Macaca fascicularis GPT (alanine transaminase) [A0A2K5VX98]

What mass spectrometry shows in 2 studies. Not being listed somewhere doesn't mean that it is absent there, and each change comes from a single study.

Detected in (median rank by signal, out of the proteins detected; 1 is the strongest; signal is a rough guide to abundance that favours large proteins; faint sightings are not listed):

* liver; no. 920 of 4300 (1 study)
* spinal cord; no. 1800 of 5200 (1 study)
* cerebral cortex; no. 3700 of 5300 (1 study)